## Chlorocebus sabaeus SIPA1 – Signal-induced proliferation-associated 1 [A0A0D9R6J6]

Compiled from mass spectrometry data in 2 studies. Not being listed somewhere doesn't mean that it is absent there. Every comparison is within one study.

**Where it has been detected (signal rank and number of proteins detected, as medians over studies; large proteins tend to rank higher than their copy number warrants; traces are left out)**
* COS-7 cells: #2100 of 7900 (1 study)
* Vero E6 cells (Chlorocebus sabaeus with Severe acute respiratory syndrome coronavirus 2): #4000 of 6100 (1 study)
* Vero E6 cells: #4000 of 6100 (1 study)